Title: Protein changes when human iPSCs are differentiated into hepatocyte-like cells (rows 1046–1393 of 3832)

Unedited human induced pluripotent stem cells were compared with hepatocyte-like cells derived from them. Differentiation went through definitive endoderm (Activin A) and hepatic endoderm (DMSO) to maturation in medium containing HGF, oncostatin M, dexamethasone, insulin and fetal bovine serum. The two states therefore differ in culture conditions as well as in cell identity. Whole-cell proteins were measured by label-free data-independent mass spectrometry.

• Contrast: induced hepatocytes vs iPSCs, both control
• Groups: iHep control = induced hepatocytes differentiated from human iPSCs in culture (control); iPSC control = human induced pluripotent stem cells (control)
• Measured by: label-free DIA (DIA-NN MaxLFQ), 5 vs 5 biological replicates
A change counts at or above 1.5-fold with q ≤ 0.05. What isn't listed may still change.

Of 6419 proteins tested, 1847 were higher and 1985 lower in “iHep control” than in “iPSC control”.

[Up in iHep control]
gene,protein_name,fold,replicates_agreeing
SPHK2,Sphingosine kinase 2,4×,5/5
DTNA,Dystrobrevin alpha,4×,5/5
TLN2,Talin-2,4×,5/5
DHRS7,Dehydrogenase/reductase SDR family member 7,4×,5/5
MGST3,"Glutathione S-transferase 3, mitochondrial",4×,5/5
RAP1A,Ras-related protein Rap-1A,3.9×,5/5
SLC37A4,Glucose-6-phosphate exchanger SLC37A4,3.9×,5/5
ARL15,ADP-ribosylation factor-like protein 15,3.9×,5/5
UGDH,UDP-glucose 6-dehydrogenase,3.9×,5/5
ADD3,Gamma-adducin,3.9×,5/5
PKP2,Plakophilin-2,3.9×,5/5
RBM47,RNA-binding protein 47,3.9×,5/5
ANXA6,Annexin A6,3.9×,5/5
ATP11A,Phospholipid-transporting ATPase IH,3.9×,5/5
SNTB2,Beta-2-syntrophin,3.9×,5/5
SLC2A3,"Solute carrier family 2, facilitated glucose transporter member 3",3.9×,5/5
GPR180,Integral membrane protein GPR180,3.9×,5/5
MRC2,C-type mannose receptor 2,3.9×,5/5
B3GAT3,Galactosylgalactosylxylosylprotein 3-beta-glucuronosyltransferase 3,3.8×,5/5
PCK2,"Phosphoenolpyruvate carboxykinase [GTP], mitochondrial",3.8×,5/5
THBS1,Thrombospondin-1,3.8×,5/5
INPP5F,Phosphatidylinositide phosphatase SAC2,3.8×,5/5
NAGA,Alpha-N-acetylgalactosaminidase,3.8×,5/5
ABCB6,ATP-binding cassette sub-family B member 6,3.8×,5/5
GPC3,Glypican-3,3.8×,5/5
F11R,Junctional adhesion molecule A,3.8×,5/5
FGFR4,Fibroblast growth factor receptor 4,3.8×,5/5
MYORG,Myogenesis-regulating glycosidase,3.8×,5/5
RAP1BL/RAP1B,Ras-related protein Rap-1b-like protein,3.8×,5/5
ECE1,Endothelin-converting enzyme 1,3.8×,5/5
PTMS,Parathymosin,3.8×,5/5
TLN1,Talin-1,3.7×,5/5
DHRS1,Dehydrogenase/reductase SDR family member 1,3.7×,5/5
HNRNPC,Heterogeneous nuclear ribonucleoproteins C1/C2,3.7×,5/5
HP1BP3,Heterochromatin protein 1-binding protein 3,3.7×,5/5
EGLN1,Egl nine homolog 1,3.7×,5/5
KRT18,"Keratin, type I cytoskeletal 18",3.7×,5/5
GLRX5,"Glutaredoxin-related protein 5, mitochondrial",3.7×,5/5
CPD,Carboxypeptidase D,3.7×,5/5
CALD1,Caldesmon,3.7×,5/5
SCP2,Sterol carrier protein 2,3.7×,5/5
MYO1C,Unconventional myosin-Ic,3.7×,5/5
RILPL1,RILP-like protein 1,3.6×,5/5
TOLLIP,Toll-interacting protein,3.6×,5/5
LCP1,Plastin-2,3.6×,5/5
ANKRD13A,Ankyrin repeat domain-containing protein 13A,3.6×,5/5
SVIL,Supervillin,3.6×,5/5
HTATIP2,Protein HTATIP2,3.6×,5/5
YIF1A,Protein YIF1A,3.6×,5/5
USP30,Ubiquitin carboxyl-terminal hydrolase 30,3.6×,5/5
ACOT13,Acyl-coenzyme A thioesterase 13,3.6×,5/5
P4HB,Protein disulfide-isomerase,3.6×,5/5
TRAM1,Translocating chain-associated membrane protein 1,3.6×,5/5
ECI1,"Enoyl-CoA delta isomerase 1, mitochondrial",3.6×,5/5
NID1,Nidogen-1,3.6×,5/5
RUSF1,RUS family member 1,3.6×,5/5
MTTP,Microsomal triglyceride transfer protein large subunit,3.6×,5/5
PAPSS2,Bifunctional 3'-phosphoadenosine 5'-phosphosulfate synthase 2,3.5×,5/5
MVB12B,Multivesicular body subunit 12B,3.5×,5/5
ABCC4,ATP-binding cassette sub-family C member 4,3.5×,5/5
MAN1A2,"Mannosyl-oligosaccharide 1,2-alpha-mannosidase IB",3.5×,5/5
MARCKS,Myristoylated alanine-rich C-kinase substrate,3.5×,5/5
LLGL2,LLGL scribble cell polarity complex component 2,3.5×,5/5
CD59,CD59 glycoprotein,3.5×,5/5
ZNF185,Zinc finger protein 185,3.5×,5/5
HMGN1,Non-histone chromosomal protein HMG-14,3.5×,5/5
SERPINB6,Serpin B6,3.5×,5/5
ACOT4,Peroxisomal succinyl-coenzyme A thioesterase,3.5×,5/5
YIPF5,Protein YIPF5,3.4×,5/5
PDXDC1,Pyridoxal-dependent decarboxylase domain-containing protein 1,3.4×,5/5
NAGLU,Alpha-N-acetylglucosaminidase,3.4×,5/5
ARF4,ADP-ribosylation factor 4,3.4×,5/5
APOOL,MICOS complex subunit MIC27,3.4×,5/5
CDH6,Cadherin-6,3.4×,5/5
TBL2,Transducin beta-like protein 2,3.4×,5/5
GALNS,N-acetylgalactosamine-6-sulfatase,3.4×,5/5
CLIP1,CAP-Gly domain-containing linker protein 1,3.4×,5/5
LMAN1,Protein ERGIC-53,3.4×,5/5
SLC25A1,"Tricarboxylate transport protein, mitochondrial",3.4×,5/5
SFXN1,Sideroflexin-1,3.4×,5/5
TRIM3,Tripartite motif-containing protein 3,3.3×,5/5
PLOD1,"Procollagen-lysine,2-oxoglutarate 5-dioxygenase 1",3.3×,5/5
PDLIM2,PDZ and LIM domain protein 2,3.3×,5/5
GPX4,Phospholipid hydroperoxide glutathione peroxidase GPX4,3.3×,5/5
TAGLN,Transgelin,3.3×,5/5
CTSD,Cathepsin D,3.3×,5/5
CIB1,Calcium and integrin-binding protein 1,3.3×,5/5

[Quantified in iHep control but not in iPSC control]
gene,protein_name,replicates_detected
LIPT2,"Octanoyl-[acyl-carrier-protein]:protein N-octanoyltransferase LIPT2, mitochondrial",5/5
SAT2,Thialysine N-epsilon-acetyltransferase,5/5
TK2,"Thymidine kinase 2, mitochondrial",5/5
ILRUN,Protein ILRUN,4/5
MUSTN1,Musculoskeletal embryonic nuclear protein 1,4/5
IAH1,Isoamyl acetate-hydrolyzing esterase 1 homolog,5/5
SLC41A3,Solute carrier family 41 member 3,4/5
BORCS8,BLOC-1-related complex subunit 8,4/5
SLIT3,Slit homolog 3 protein,5/5
MROH1,Maestro heat-like repeat-containing protein family member 1,5/5
PDGFRA,Platelet-derived growth factor receptor alpha,5/5
FCSK,L-fucose kinase,4/5
GLIPR1,Glioma pathogenesis-related protein 1,5/5
TBK1,Serine/threonine-protein kinase TBK1,4/5
MDFI,MyoD family inhibitor,5/5
ABCC6,ATP-binding cassette sub-family C member 6,5/5
NMNAT1,Nicotinamide/nicotinic acid mononucleotide adenylyltransferase 1,5/5
JPH2,Junctophilin-2,5/5
DENND5B,DENN domain-containing protein 5B,5/5
PSTPIP2,Proline-serine-threonine phosphatase-interacting protein 2,5/5
EPB41L4A,Band 4.1-like protein 4A,4/5
ADAMTSL4,ADAMTS-like protein 4,5/5
HABP4,Intracellular hyaluronan-binding protein 4,5/5
ZG16,Zymogen granule membrane protein 16,5/5
ACADL,"Long-chain specific acyl-CoA dehydrogenase, mitochondrial",4/5
SDSL,Serine dehydratase-like,5/5
OXTR,Oxytocin receptor,5/5
HAAO,"3-hydroxyanthranilate 3,4-dioxygenase",5/5
IHH,Indian hedgehog protein,4/5
DENND1A,DENN domain-containing protein 1A,4/5
SUGCT,Succinyl-CoA:glutarate CoA-transferase,4/5
HGSNAT,Heparan-alpha-glucosaminide N-acetyltransferase,4/5
DUOX1,Dual oxidase 1,4/5
ANKRD20A2P/ANKRD20A1/ANKRD20A3P,Putative ankyrin repeat domain-containing protein 20A2,5/5
KCTD21,BTB/POZ domain-containing protein KCTD21,5/5
WASF3,Actin-binding protein WASF3,5/5
DCAF10,DDB1- and CUL4-associated factor 10,4/5
WWC3,Protein WWC3,4/5
RHOF,Rho-related GTP-binding protein RhoF,4/5
CNK3/IPCEF1/CNKSR3,CNK3/IPCEF1 fusion protein,5/5
PPP1R14A,Protein phosphatase 1 regulatory subunit 14A,5/5
RABGAP1L,Rab GTPase-activating protein 1-like,4/5
KIF26B,Kinesin-like protein KIF26B,5/5
TMPRSS2,Transmembrane protease serine 2,5/5
ITPRID2,Protein ITPRID2,5/5
SYTL2,Synaptotagmin-like protein 2,5/5
ITPR1,"Inositol 1,4,5-trisphosphate-gated calcium channel ITPR1",5/5
GATA4,Transcription factor GATA-4,5/5
IL6R,Interleukin-6 receptor subunit alpha,5/5
ARSD,Arylsulfatase D,5/5
GXYLT2,Glucoside xylosyltransferase 2,4/5
MEGF9,Multiple epidermal growth factor-like domains protein 9,5/5
CSGALNACT2,Chondroitin sulfate N-acetylgalactosaminyltransferase 2,4/5
PCSK1N,ProSAAS,5/5
FBXO6,F-box only protein 6,5/5
RNASEL,2-5A-dependent ribonuclease,5/5
TNC,Tenascin,4/5
SOS1,Son of sevenless homolog 1,4/5
BSPRY,B box and SPRY domain-containing protein,4/5
TECPR1,Tectonin beta-propeller repeat-containing protein 1,5/5
SLCO2A1,Solute carrier organic anion transporter family member 2A1,5/5
ENPP5,Ectonucleotide pyrophosphatase/phosphodiesterase family member 5,5/5
NOS3,Nitric oxide synthase 3,5/5
SIPA1L2,Signal-induced proliferation-associated 1-like protein 2,5/5
PCSK6,Proprotein convertase subtilisin/kexin type 6,5/5
ADAMTS9,A disintegrin and metalloproteinase with thrombospondin motifs 9,5/5
TGFBR3,Transforming growth factor beta receptor type 3,5/5
TGFB1I1,Transforming growth factor beta-1-induced transcript 1 protein,5/5
THSD7A,Thrombospondin type-1 domain-containing protein 7A,5/5
MGAT4A,"Alpha-1,3-mannosyl-glycoprotein 4-beta-N-acetylglucosaminyltransferase A",5/5
CFI,Complement factor I,5/5
ASGR2,Asialoglycoprotein receptor 2,4/5
PPP1R12B,Protein phosphatase 1 regulatory subunit 12B,5/5
LGI4,Leucine-rich repeat LGI family member 4,4/5
DIPK1A,Divergent protein kinase domain 1A,4/5
YAF2,YY1-associated factor 2,5/5
TSC22D3,TSC22 domain family protein 3,4/5
SERPINE1,Plasminogen activator inhibitor 1,5/5
PLXNC1,Plexin-C1,5/5
BCO2,"Carotenoid-cleaving dioxygenase, mitochondrial",5/5
NR2F1/NR2F2,COUP transcription factor 1,4/5
AADAC,Arylacetamide deacetylase,4/5
ABTB2,Ankyrin repeat and BTB/POZ domain-containing protein 2,5/5
GMPR,GMP reductase 1,4/5
DCAF5,DDB1- and CUL4-associated factor 5,5/5
SLC35D2,Nucleotide sugar transporter SLC35D2,5/5
SPHKAP,A-kinase anchor protein SPHKAP,5/5

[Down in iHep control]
gene,name,fold,replicates_agreeing
ZFP37,Zinc finger protein 37 homolog,3×,5/5
NOA1,Nitric oxide-associated protein 1,3×,5/5
POLRMT,"DNA-directed RNA polymerase, mitochondrial",3×,5/5
HAT1,Histone acetyltransferase type B catalytic subunit,3×,4/4
RRS1,Ribosome biogenesis regulatory protein homolog,3×,5/5
ORC4,Origin recognition complex subunit 4,3×,5/5
C9orf78,Splicing factor C9orf78,3×,2/2
MAP1LC3B2/MAP1LC3B,Microtubule-associated protein 1 light chain 3 beta 2,3×,4/4
CAD,Multifunctional protein CAD,3×,5/5
SRM,Spermidine synthase,3×,5/5
TUBB2B,Tubulin beta-2B chain,3×,5/5
DCUN1D5,DCN1-like protein 5,3×,5/5
DDX5,Probable ATP-dependent RNA helicase DDX5,3×,5/5
DDX55,ATP-dependent RNA helicase DDX55,3×,5/5
ZNF614,Zinc finger protein 614,3×,4/4
NOP16,Nucleolar protein 16,3×,3/3
MAP3K4,Mitogen-activated protein kinase kinase kinase 4,3×,3/3
ELOA,Elongin-A,2.9×,5/5
DNAJC2,DnaJ homolog subfamily C member 2,2.9×,5/5
ZNF84,Zinc finger protein 84,2.9×,5/5
RBBP4,Histone-binding protein RBBP4,2.9×,5/5
XXYLT1,Xyloside xylosyltransferase 1,2.9×,5/5
OGT,UDP-N-acetylglucosamine--peptide N-acetylglucosaminyltransferase 110 kDa subunit,2.9×,5/5
ARL14EP,ARL14 effector protein,2.9×,5/5
FOXK2,Forkhead box protein K2,2.9×,5/5
FABP5,Fatty acid-binding protein 5,2.9×,5/5
LSG1,Large subunit GTPase 1 homolog,2.9×,5/5
GNL2,Nucleolar GTP-binding protein 2,2.9×,5/5
NLGN4X,"Neuroligin-4, X-linked",2.9×,5/5
NOL8,Nucleolar protein 8,2.9×,4/4
MGME1,Mitochondrial genome maintenance exonuclease 1,2.9×,5/5
ARID2,AT-rich interactive domain-containing protein 2,2.9×,4/4
NAA15,"N-alpha-acetyltransferase 15, NatA auxiliary subunit",2.9×,5/5
ZNF613,Zinc finger protein 613,2.9×,5/5
ARRB2,Beta-arrestin-2,2.9×,5/5
ANAPC5,Anaphase-promoting complex subunit 5,2.9×,3/3
ZNF250,Zinc finger protein 250,2.9×,3/3
POLR1F,DNA-directed RNA polymerase I subunit RPA43,2.9×,5/5
ZDHHC20,Palmitoyltransferase ZDHHC20,2.9×,5/5
PHF23,PHD finger protein 23,2.9×,3/3
KIAA1143,Uncharacterized protein KIAA1143,2.9×,2/2
TTLL12,Tubulin--tyrosine ligase-like protein 12,2.9×,5/5
SUGP1,SURP and G-patch domain-containing protein 1,2.9×,5/5
MSH3,DNA mismatch repair protein Msh3,2.9×,4/4
ABCF2,ATP-binding cassette sub-family F member 2,2.9×,5/5
ATIC,Bifunctional purine biosynthesis protein ATIC,2.9×,5/5
WRAP53,Telomerase Cajal body protein 1,2.8×,4/4
ZKSCAN8,Zinc finger protein with KRAB and SCAN domains 8,2.8×,4/4
NOSIP,Nitric oxide synthase-interacting protein,2.8×,5/5
PHAX,Phosphorylated adapter RNA export protein,2.8×,5/5
LPCAT1,Lysophosphatidylcholine acyltransferase 1,2.8×,5/5
PKN3,Serine/threonine-protein kinase N3,2.8×,4/4
ECPAS,Proteasome adapter and scaffold protein ECM29,2.8×,5/5
FASTKD2,"FAST kinase domain-containing protein 2, mitochondrial",2.8×,5/5
PRELID1,"PRELI domain-containing protein 1, mitochondrial",2.8×,2/2
H3C1/H3-3A/H3-4/…,Histone H3.1,2.8×,5/5
HSP90AB1,Heat shock protein HSP 90-beta,2.8×,5/5
DHX36,ATP-dependent DNA/RNA helicase DHX36,2.8×,5/5
DIMT1,Dimethyladenosine transferase,2.8×,4/4
ERBB2,Receptor tyrosine-protein kinase erbB-2,2.8×,5/5
TGFBR1,TGF-beta receptor type-1,2.8×,4/4
NAA50,N-alpha-acetyltransferase 50,2.8×,5/5
ITPRIP,"Inositol 1,4,5-trisphosphate receptor-interacting protein",2.8×,3/3
MPHOSPH10,U3 small nucleolar ribonucleoprotein protein MPP10,2.8×,4/4
MIPOL1,Mirror-image polydactyly gene 1 protein,2.8×,5/5
ARFGEF3,Brefeldin A-inhibited guanine nucleotide-exchange protein 3,2.8×,3/3
POLD1,DNA polymerase delta catalytic subunit,2.8×,5/5
PTDSS2,Phosphatidylserine synthase 2,2.8×,5/5
TNPO3,Transportin-3,2.8×,5/5
PRPS1,Ribose-phosphate pyrophosphokinase 1,2.8×,5/5
GNL3L,Guanine nucleotide-binding protein-like 3-like protein,2.8×,5/5
POLR1A,DNA-directed RNA polymerase I subunit RPA1,2.8×,5/5
PSME3,Proteasome activator complex subunit 3,2.7×,5/5
TIMM8B,Mitochondrial import inner membrane translocase subunit Tim8 B,2.7×,5/5
MAD2L1,Mitotic spindle assembly checkpoint protein MAD2A,2.7×,5/5
RSBN1L,Lysine-specific demethylase RSBN1L,2.7×,2/2
RSL24D1,Probable ribosome biogenesis protein RLP24,2.7×,5/5
TMEM161A,Transmembrane protein 161A,2.7×,5/5
TRMT1,tRNA (guanine(26)-N(2))-dimethyltransferase,2.7×,5/5
BYSL,Bystin,2.7×,5/5
ROR1,Inactive tyrosine-protein kinase transmembrane receptor ROR1,2.7×,2/2
FEN1,Flap endonuclease 1,2.7×,5/5
TTYH3,Protein tweety homolog 3,2.7×,5/5
SMARCC1,SWI/SNF complex subunit SMARCC1,2.7×,5/5
ZNF12,Zinc finger protein 12,2.7×,5/5
SS18,Protein SSXT,2.7×,5/5
IPO4,Importin-4,2.7×,5/5

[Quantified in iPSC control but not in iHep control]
gene,name,replicates_detected
IL17RD,Interleukin-17 receptor D,5/5
B3GALNT2,"UDP-GalNAc:beta-1,3-N-acetylgalactosaminyltransferase 2",4/5
ACBD6,Acyl-CoA-binding domain-containing protein 6,5/5
METTL1,tRNA (guanine-N(7)-)-methyltransferase,5/5
PLA2G3,Group 3 secretory phospholipase A2,5/5
KANSL2,KAT8 regulatory NSL complex subunit 2,5/5
SNUPN,Snurportin-1,5/5
ZBTB1,Zinc finger and BTB domain-containing protein 1,5/5
RFWD3,E3 ubiquitin-protein ligase RFWD3,5/5
PMS1,PMS1 protein homolog 1,5/5
TTI2,TELO2-interacting protein 2,5/5
FGFBP3,Fibroblast growth factor-binding protein 3,5/5
ZC3H3,Zinc finger CCCH domain-containing protein 3,5/5
DPYSL5,Dihydropyrimidinase-related protein 5,5/5
TWNK,Twinkle mtDNA helicase,5/5
PBK,Lymphokine-activated killer T-cell-originated protein kinase,5/5
POLE2,DNA polymerase epsilon subunit 2,5/5
DPYSL4,Dihydropyrimidinase-related protein 4,5/5
COX16,"Cytochrome c oxidase assembly protein COX16 homolog, mitochondrial",4/5
VSIG10,V-set and immunoglobulin domain-containing protein 10,5/5
TTC5,Tetratricopeptide repeat protein 5,5/5
ZNF496,Zinc finger protein 496,5/5
GALNT17,Polypeptide N-acetylgalactosaminyltransferase 17,5/5
C1orf43,Protein C1orf43,5/5
MEGF10,Multiple epidermal growth factor-like domains protein 10,5/5
RRP36,Ribosomal RNA processing protein 36 homolog,5/5
PSRC1,Proline/serine-rich coiled-coil protein 1,5/5
ZC2HC1A,Zinc finger C2HC domain-containing protein 1A,5/5
ZNF689,Zinc finger protein 689,5/5
ZDHHC22,Palmitoyltransferase ZDHHC22,4/5
DPH6,Diphthine--ammonia ligase,5/5
ABCD4,Lysosomal cobalamin transporter ABCD4,5/5
THBS2,Thrombospondin-2,5/5
THAP4,Peroxynitrite isomerase THAP4,5/5
TCTN3,Tectonic-3,5/5
MYL6B,Myosin light chain 6B,4/5
CEP76,Centrosomal protein of 76 kDa,5/5
RASA3,Ras GTPase-activating protein 3,5/5
GTF2H4,General transcription factor IIH subunit 4,5/5
BAZ1B,Tyrosine-protein kinase BAZ1B,5/5
GEMIN8,Gem-associated protein 8,5/5
MAD2L2,Mitotic spindle assembly checkpoint protein MAD2B,5/5
TBPL1,TATA box-binding protein-like 1,5/5
SKA3,Spindle and kinetochore-associated protein 3,5/5
TK1,"Thymidine kinase, cytosolic",5/5
HERC5,E3 ISG15--protein ligase HERC5,5/5
UNC5B,Netrin receptor UNC5B,5/5
ZC3H8,Zinc finger CCCH domain-containing protein 8,5/5
TTI1,TELO2-interacting protein 1 homolog,5/5
MEX3D,RNA-binding protein MEX3D,5/5
DPH5,Diphthine methyl ester synthase,4/5
CDCA3,Cell division cycle-associated protein 3,5/5
NELL2,Protein kinase C-binding protein NELL2,5/5
RTEL1,Regulator of telomere elongation helicase 1,4/5
USP48,Ubiquitin carboxyl-terminal hydrolase 48,5/5
OSBPL5,Oxysterol-binding protein-related protein 5,5/5
GTF2H3,General transcription factor IIH subunit 3,5/5
PTP4A2,Protein tyrosine phosphatase type IVA 2,5/5
RNF130,E3 ubiquitin-protein ligase RNF130,4/5
ANTXR1,Anthrax toxin receptor 1,5/5
CDC7,Cell division cycle 7-related protein kinase,5/5
TCF4,Transcription factor 4,5/5
PHLDB1,Pleckstrin homology-like domain family B member 1,5/5
CRLF3,Cytokine receptor-like factor 3,5/5
CLSPN,Claspin,5/5
ESPL1,Separin,5/5
STMN3,Stathmin-3,5/5
RAB39A,Ras-related protein Rab-39A,5/5
VAMP4,Vesicle-associated membrane protein 4,4/5
EEF1AKMT4,EEF1A lysine methyltransferase 4,4/5
ADAM15,Disintegrin and metalloproteinase domain-containing protein 15,5/5
FAM32A,Protein FAM32A,5/5
KBTBD7,Kelch repeat and BTB domain-containing protein 7,5/5
POMP,Proteasome maturation protein,5/5
LARGE2,Xylosyl- and glucuronyltransferase LARGE2,5/5
CEP41,Centrosomal protein of 41 kDa,5/5
SLC25A12,"Electrogenic aspartate/glutamate antiporter SLC25A12, mitochondrial",5/5
XYLT1,Xylosyltransferase 1,5/5
IFT122,Intraflagellar transport protein 122 homolog,5/5
SPC25,Kinetochore protein Spc25,4/5
LRIG1,Leucine-rich repeats and immunoglobulin-like domains protein 1,5/5
EMC9,ER membrane protein complex subunit 9,4/5
EIF1,Eukaryotic translation initiation factor 1,5/5
KIF18B,Kinesin-like protein KIF18B,5/5
NFATC2IP,NFATC2-interacting protein,5/5
ADAM22,Disintegrin and metalloproteinase domain-containing protein 22,4/5
COPS7A,COP9 signalosome complex subunit 7a,5/5